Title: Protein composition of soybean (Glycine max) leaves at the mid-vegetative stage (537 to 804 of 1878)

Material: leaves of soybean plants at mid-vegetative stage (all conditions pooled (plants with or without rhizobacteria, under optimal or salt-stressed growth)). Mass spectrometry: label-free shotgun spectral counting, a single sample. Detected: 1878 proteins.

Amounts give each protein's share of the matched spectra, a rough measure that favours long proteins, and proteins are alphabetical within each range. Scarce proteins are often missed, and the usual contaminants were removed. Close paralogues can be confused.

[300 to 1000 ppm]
symbol	accession	protein
ACX1;1	A0A0R0HNI5	Acyl-coenzyme A oxidase
AOC3	F6KBT3	allene-oxide cyclase
ATPC	I1MFH3	F-ATPase gamma subunit
CAT1	P29756	Catalase-1/2
CB5-A2	I1JYL5	Cytochrome b5 heme-binding domain-containing protein
clpP	Q2PMR0	ATP-dependent Clp protease proteolytic subunit
CYP1	A0A0R0HEL8	Peptidyl-prolyl cis-trans isomerase
CYP28	I1LAV9	Peptidyl-prolyl cis-trans isomerase
FTRC	O49856	Ferredoxin-thioredoxin reductase catalytic chain, chloroplastic
GAPDH	A0A0R0KA84	Glyceraldehyde-3-phosphate dehydrogenase
GASA6	C6SVF3	Gibberellin-regulated protein 6
GLYMA_03G123100	I1JN14	PsbP C-terminal domain-containing protein
GLYMA_03G213800	A0A0R0KU36	Co-chaperone protein p23
GLYMA_03G215300	I1JQM9	Large ribosomal subunit protein uL15/eL18 domain-containing protein
GLYMA_04G167900	A0A0R0K962	Chlorophyll a-b binding protein, chloroplastic
GLYMA_06G078500	I1K964	Proteasome subunit beta
GLYMA_07G211100	I1KLY3	Alpha/beta hydrolase fold-3 domain-containing protein
GLYMA_08G061200	A0A0R4J3V9	NAD(P)H dehydrogenase (quinone)
GLYMA_11G150300	A0A0R0HTQ0	Dirigent protein
GLYMA_12G010300	A0A368UK08	Sec16 Sec23-binding domain-containing protein
GLYMA_12G084100	A0A0R0H2Q4	NAD-dependent epimerase/dehydratase domain-containing protein
GLYMA_13G073200	I1LWB8	Translation elongation factor EF1B beta/delta subunit guanine nucleotide exchange domain-containing protein
GLYMA_14G067000	I1M841	Ribulose bisphosphate carboxylase/oxygenase activase, chloroplastic
GLYMA_15G022700	I1MCX7	Ribosomal eL28/Mak16 domain-containing protein
GLYMA_15G089000	C6T9R1	GDSL esterase/lipase
GLYMA_17G256100	K7MP05	Aconitase/3-isopropylmalate dehydratase large subunit alpha/beta/alpha domain-containing protein
GLYMA_18G057900	A0A0R0F859	NAD-dependent epimerase/dehydratase domain-containing protein
GLYMA_18G114900	I1N123	23 kDa subunit of oxygen evolving system of photosystem II
GLYMA_20G114000	I1NFG9	Protein phosphatase 2A structural subunit
GSTL7	I1NA39	glutathione transferase
I1KZK2	I1KZK2	T-complex protein 1 subunit zeta
LOC100170734	B0M1A9	acetyl-CoA C-acyltransferase
LOC100305465	C6SV65	Histone H2A
LOC100305671	C6SW56	60S ribosomal protein L35
LOC100305906	C6SX42	Glutaredoxin domain-containing protein
LOC100306183	C6SYC0	Large ribosomal subunit protein uL15/eL18 domain-containing protein
LOC100306295	I1KP94	Glutathione peroxidase
LOC100306384	C6SZ55	Protein groES
LOC100306559	I1LWI3	Band 7 domain-containing protein
LOC100306679	C6T0F2	Plastid lipid-associated protein/fibrillin conserved domain-containing protein
LOC100499625	I1J8H1	Aconitate hydratase
LOC100499665	A0A0R0KP31	Small ribosomal subunit protein uS11
LOC100499728	C6SVX3	UspA domain-containing protein
LOC100499743	I1JP95	S-(hydroxymethyl)glutathione dehydrogenase
LOC100499834	C6SX83	Nascent polypeptide-associated complex subunit beta
LOC100499978	C6SYZ8	Ribosomal protein L13a
LOC100500017	I1M7C7	Small ribosomal subunit protein uS10 domain-containing protein
LOC100500108	C6T0E8	60S ribosomal protein L18a
LOC100500352	I1LMI2	Thylakoid lumenal 15 kDa protein 1, chloroplastic
LOC100500446	A0A0R0KSG7	Ribosomal protein L19
LOC100500567	C6T249	Uncharacterized protein
LOC100500688	K7L8F3	Obg-like ATPase 1
LOC100527145	I1KIF4	NAD(P)H-quinone oxidoreductase subunit S, chloroplastic
LOC100527568	I1LGL7	EF-hand domain-containing protein
LOC100775180	I1KY39	Citrate synthase
LOC100775287	I1JTG3	Serpin domain-containing protein
LOC100776102	I1J9X8	STI1 domain-containing protein
LOC100776652	A0A0R0IIX2	Calreticulin
LOC100776871	A0A368UGN5	Beta-hexosaminidase
LOC100777103	I1K855	adenine phosphoribosyltransferase
LOC100777195	I1JFL5	Inhibitor I9 domain-containing protein
LOC100777319	A0A0R0JBY6	Uncharacterized protein
LOC100777498	I1MG74	alpha-glucosidase
LOC100777933	I1N527	50S ribosomal protein L23, chloroplastic
LOC100777979	I1LUF0	Photosystem II repair protein PSB27-H1, chloroplastic
LOC100778273	I1JL80	Ferritin
LOC100778379	I1KGH7	Acid phosphatase
LOC100778390	C6TFQ0	peptidylprolyl isomerase
LOC100778924	K7MDV8	Translation initiation factor IF-2, chloroplastic
LOC100779240	I1KC47	Proteasome subunit beta
LOC100779623	I1KGN9	glyoxylate reductase (NADP(+))
LOC100779679	A0A0R0FB78	Enoyl-[acyl-carrier-protein] reductase
LOC100779787	A0A0R4J3N1	AAA+ ATPase domain-containing protein
LOC100779891	K7LNW5	50S ribosomal protein L12, chloroplastic
LOC100779950	I1LZV0	Uncharacterized protein
LOC100779964	I1KF75	Protein THYLAKOID FORMATION1, chloroplastic
LOC100780329	I1KM25	Polyadenylate-binding protein
LOC100780873	I1MFC4	Glutamine synthetase
LOC100780934	C6TDC0	red chlorophyll catabolite reductase
LOC100781297	I1LAJ3	Probable voltage-gated potassium channel subunit beta
LOC100782805	C6TG15	Transcription factor Pur-alpha 1
LOC100784203	A0A0R0EZU8	inorganic diphosphatase
LOC100784395	I1LU31	Uncharacterized protein
LOC100784412	A0A0R0K0Z8	Tr-type G domain-containing protein
LOC100784561	I1JW44	Peptidase A1 domain-containing protein
LOC100784862	I1JIP5	T-complex protein 1 subunit eta
LOC100785055	I1LBM9	H15 domain-containing protein
LOC100785186	I1JA15	PGR5-like protein 1A, chloroplastic
LOC100785544	I1KY80	Uncharacterized protein
LOC100785863	A0A0R0GHN2	AAA+ ATPase domain-containing protein
LOC100786275	A0A0R4J485	RRM domain-containing protein
LOC100786287	I1LCP2	Dual specificity protein phosphatase 4
LOC100786888	I1K5G1	T-complex protein 1 subunit delta
LOC100787491	A0A368UGT8	Apyrase
LOC100787700	A0A0R0I177	monodehydroascorbate reductase (NADH)
LOC100788418	I1LA47	Eukaryotic translation initiation factor 3 subunit E
LOC100788825	I1NGS1	Cytochrome b5 heme-binding domain-containing protein
LOC100788953	I1LE84	Thiamine thiazole synthase, chloroplastic
LOC100789900	I1K0L7	transaldolase
LOC100789908	I1M2G9	4-hydroxy-4-methyl-2-oxoglutarate aldolase
LOC100790439	I1K9U6	RRM domain-containing protein
LOC100790481	I1MN39	Proteasome subunit alpha type
LOC100790605	I1K622	asparagine--tRNA ligase
LOC100791245	K7MQS3	Peptidase A1 domain-containing protein
LOC100792252	I1MNK0	33 kDa subunit of oxygen evolving system of photosystem II
LOC100792299	I1N263	Small ubiquitin-related modifier
LOC100792317	I1L8V8	60S ribosomal protein L12
LOC100792921	I1M8A5	Proteasome subunit alpha type
LOC100793061	I1K5I3	aspartate-semialdehyde dehydrogenase
LOC100793494	I1JD52	CCT-theta
LOC100793646	I1KVG4	AB hydrolase-1 domain-containing protein
LOC100794040	K7MQY6	Peptidase S9 prolyl oligopeptidase catalytic domain-containing protein
LOC100794066	I1LM73	UTP--glucose-1-phosphate uridylyltransferase
LOC100794397	K7MS61	Maintenance of Photosystem II under High light 2 C-terminal domain-containing protein
LOC100794561	I1JGA5	Thioredoxin reductase
LOC100794661	I1MAW4	Cytochrome c oxidase subunit 6b-1
LOC100794696	I1KYB6	Uncharacterized protein
LOC100794772	A0A0R0KV37	NAD-dependent epimerase/dehydratase domain-containing protein
LOC100794807	I1K3S7	Subtilisin-like protease
LOC100794961	I1JV52	GRAM domain-containing protein
LOC100795886	I1K099	argininosuccinate synthase
LOC100796585	I1LYP7	NAD-dependent epimerase/dehydratase domain-containing protein
LOC100796815	I1MNL7	Carboxypeptidase
LOC100797579	I1LC96	Ureidoglycolate hydrolase
LOC100797606	I1N5S0	Formate dehydrogenase, mitochondrial
LOC100797704	I1KUG6	Actin
LOC100797805	I1LRE4	T-complex protein 1 subunit beta
LOC100798407	I1KRU1	pyruvate dehydrogenase (acetyl-transferring)
LOC100798469	I1LDC1	RanBD1 domain-containing protein
LOC100798621	I1JBF6	ATP-dependent Clp protease proteolytic subunit
LOC100798637	I1LBA2	AAA+ ATPase domain-containing protein
LOC100799433	A0A0R0GFI8	E1 ubiquitin-activating enzyme
LOC100799504	I1JGV6	Plant heme peroxidase family profile domain-containing protein
LOC100800550	A0A0R0I7T2	AAA+ ATPase domain-containing protein
LOC100800753	C6TEE8	Uroporphyrinogen decarboxylase
LOC100800838	I1KAJ2	PsbP C-terminal domain-containing protein
LOC100801140	I1LJY2	NAD(P)-binding domain-containing protein
LOC100801729	I1M0Z8	starch synthase
LOC100802039	A0A0R4J5Z8	5-methyltetrahydropteroyltriglutamate--homocysteine S-methyltransferase
LOC100802040	I1LMA5	Uncharacterized protein
LOC100802347	I1L053	Uncharacterized protein
LOC100802459	I1KH70	Lipoxygenase
LOC100802480	A0A368UH36	Phosphoglycerate kinase
LOC100802647	I1KJJ3	Patatin
LOC100802766	I1JXS8	Ribonuclease
LOC100802854	A0A0R0LAF9	Proteasome subunit alpha type
LOC100803035	I1MUZ7	L-lactate dehydrogenase
LOC100803124	I1LSZ7	Proteasome subunit alpha type
LOC100803176	I1MGG7	dihydrolipoyl dehydrogenase
LOC100803679	I1KA18	Uncharacterized protein
LOC100803740	I1KPH6	6-phosphogluconate dehydrogenase, decarboxylating
LOC100804187	I1NDJ4	Nodulin-related protein 1
LOC100805093	I1KAK6	Pathogen-related protein
LOC100805220	I1LGM5	Thylakoid lumenal protein TL20.3, chloroplastic
LOC100805631	C6SZW2	E2 ubiquitin-conjugating enzyme
LOC100805754	I1LLR5	Gamma-interferon-inducible lysosomal thiol reductase
LOC100806458	I1JMY1	non-reducing end alpha-L-arabinofuranosidase
LOC100807126	I1L540	Phosphoribulokinase
LOC100807226	I1M322	DJ-1/PfpI domain-containing protein
LOC100807267	I1KZJ0	Uncharacterized protein
LOC100807342	C6TD56	Glyceraldehyde-3-phosphate dehydrogenase
LOC100807402	I1KB25	NAC-A/B domain-containing protein
LOC100807451	A0A0R4J5J8	Fructose-1,6-bisphosphatase, cytosolic
LOC100808254	I1LTF4	Ferredoxin
LOC100808269	I1NDS2	FHA domain-containing protein
LOC100808436	K7N4K1	Peptidoglycan binding-like domain-containing protein
LOC100809066	C6TIN6	Ubiquitin receptor RAD23
LOC100809452	I1JGY5	Glucose-6-phosphate isomerase
LOC100809492	A0A0R0KFL7	NADP-dependent oxidoreductase domain-containing protein
LOC100809668	C6TIQ5	Enoyl reductase (ER) domain-containing protein
LOC100810258	I1M261	allantoinase
LOC100810381	I1JXD6	RRM domain-containing protein
LOC100810469	I1KSZ7	Haloacid dehalogenase-like hydrolase domain-containing protein
LOC100810662	I1KVP9	Uncharacterized protein
LOC100811577	I1MX58	aspartate--tRNA ligase
LOC100811630	I1LK30	Actin
LOC100811690	A0A0R0JUR8	AB hydrolase-1 domain-containing protein
LOC100811719	C6TKC0	Cysteine proteinase
LOC100812074	C6TJN4	NAD(P)-binding domain-containing protein
LOC100813087	I1NFH4	Dihydrolipoamide acetyltransferase component of pyruvate dehydrogenase complex
LOC100813370	I1L3P6	T-complex protein 1 subunit gamma
LOC100813467	I1K843	PRISE-like Rossmann-fold domain-containing protein
LOC100813474	C6TG81	Clathrin light chain
LOC100813564	A0A368UGN4	Subtilisin-like protease
LOC100814039	I1ME25	Heat shock 70 kDa protein, mitochondrial
LOC100814084	I1L564	ATP-dependent Clp protease proteolytic subunit
LOC100814289	A0A0R0HT35	CP12 domain-containing protein
LOC100815639	C6TFT8	Annexin
LOC100816488	I1K0G0	STI1 domain-containing protein
LOC100816596	I1L838	NAD-dependent epimerase/dehydratase domain-containing protein
LOC100817216	I1KHZ3	Glyoxylate/succinic semialdehyde reductase 1
LOC100817394	I1KJQ5	Eukaryotic translation initiation factor 3 subunit B
LOC100817490	I1JPH8	ATP phosphoribosyltransferase
LOC100817537	I1LPR5	Subtilisin-like protease
LOC100817591	I1MFP3	Inositol-1-monophosphatase
LOC100817823	I1JB81	NADP-dependent oxidoreductase domain-containing protein
LOC100818130	I1KSL6	T-complex protein 1 subunit alpha
LOC100818158	I1L341	BAHD acyltransferase DCR
LOC100818233	I1LQR8	Osmotin-like protein
LOC100818379	I1LHR7	Succinate dehydrogenase [ubiquinone] flavoprotein subunit, mitochondrial
LOC100818383	I1LJ68	Fructose-bisphosphate aldolase
LOC100818553	K7MVK8	Uncharacterized protein
LOC100818590	A0A0R0HCH3	Protein RETICULATA-RELATED 4, chloroplastic
LOC100818687	A0A0R0FHA5	Nucleosome assembly protein
LOC100818731	I1LFD2	PsbP C-terminal domain-containing protein
LOC100818805	C6TLB6	Uncharacterized protein
LOC100818830	I1MI09	adenylate kinase
LOC100818968	I1KA75	Aminotransferase class I/classII large domain-containing protein
LOC100820540	I1NF29	Prolyl endopeptidase
LOC732543	Q56GA2	Gamma-tocopherol methyltransferase
LOC732611	I1M068	Sugar phosphate transporter domain-containing protein
Mdh1	Q9SPB8	Malate dehydrogenase
ndhH	Q2PMN8	NAD(P)H-quinone oxidoreductase subunit H, chloroplastic
ndhJ	P31174	NAD(P)H-quinone oxidoreductase subunit J, chloroplastic
OAS-TL7	A3RM06	Cysteine synthase
PIP2-6	C6TLJ6	Aquaporin PIP2-6
PRO2	O65810	Profilin-2
RAB2	I1L068	Guanine nucleotide regulatory protein
rpl14	Q2PMP9	Large ribosomal subunit protein uL14c
RPS11	P17093	Small ribosomal subunit protein uS17
RPS13	P62302	Small ribosomal subunit protein uS15
TUFA	Q43467	Elongation factor Tu, chloroplastic
TUFB1	P46280	Elongation factor Tu, chloroplastic

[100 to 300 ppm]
gene	accession	description
AG1	O49046	Arginase
AOC5	I1KWQ3	allene-oxide cyclase
CGS1	I1N4F6	plant cystathionine gamma-synthase
ELF1B	C6T034	Translation elongation factor EF1B beta/delta subunit guanine nucleotide exchange domain-containing protein
GLXI	Q9ZS21	Lactoylglutathione lyase
GLYI-7	I1KNE1	lactoylglutathione lyase
GLYMA_07G046000	K7KZN7	pectinesterase
GLYMA_10G019600	A0A0R0HN41	Heat shock factor binding protein
GLYMA_11G241700	A0A0R0HLG7	Core Histone H2A/H2B/H3 domain-containing protein
GLYMA_12G182800	I1LTT3	Uncharacterized protein
GLYMA_13G207900	I1M137	dihydroxy-acid dehydratase
GLYMA_13G253800	A0A0R0GU41	Peptide-methionine (R)-S-oxide reductase
GLYMA_17G021400	I1MRC4	Inosine/uridine-preferring nucleoside hydrolase domain-containing protein
GLYMA_18G213900	I1N388	Elongation factor P
LOC100305550	C6SVL1	Ribosomal protein
LOC100305622	C6SVX9	HMA domain-containing protein
LOC100306446	C6SZF4	Iron-binding zinc finger CDGSH type domain-containing protein
LOC100306609	C6T049	WBb98N11.9 protein
LOC100527604	C6T4V0	Outer envelope membrane protein 7
LOC100776365	I1JUI8	PsbP C-terminal domain-containing protein
LOC100779132	C6TEP8	Porphobilinogen deaminase, chloroplastic
LOC100781043	I1MC39	Tubulin beta chain
LOC100784455	I1M7I2	aminocyclopropanecarboxylate oxidase
LOC100784731	I1NA10	diaminopimelate epimerase
LOC100784833	A0A368UK88	Apyrase
LOC100792205	I1K9C4	Nucleoside phosphorylase domain-containing protein
LOC100793194	I1LJE0	Adenylyl cyclase-associated protein
LOC100794121	I1M5E5	Peptidase M20 dimerisation domain-containing protein
LOC100794235	I1MYB0	Methanethiol oxidase
LOC100796802	I1MJB3	Sulfurtransferase
LOC100796848	I1MR65	RRM domain-containing protein
LOC100797842	A0A0R4J4X3	Cysteine proteinase inhibitor
LOC100799139	I1MRW7	S-adenosylmethionine synthase
LOC100800029	I1KZW8	Plastid lipid-associated protein/fibrillin conserved domain-containing protein
LOC100805001	I1JJD2	Pyruvate dehydrogenase E1 component subunit beta
LOC100805927	I1JQ75	Peptidase A1 domain-containing protein
LOC100807032	K7LWH0	Uroporphyrinogen decarboxylase
LOC100807480	K7K1W5	Uncharacterized protein
LOC100813403	A0A0R4J5Y4	Uncharacterized protein
LOC100814594	I1J8K2	26S proteasome non-ATPase regulatory subunit 4 homolog
LOC100816963	I1JPY7	1,4-alpha-glucan-branching enzyme 1, chloroplastic/amyloplastic
LOC100817630	I1L340	C2 domain-containing protein
LOC100817943	I1KRI7	60S ribosomal protein L27
LOC100819843	C6TKZ2	UDP-glucuronate decarboxylase
PIP1-6	A0A0R0IM08	Aquaporin PIP1-6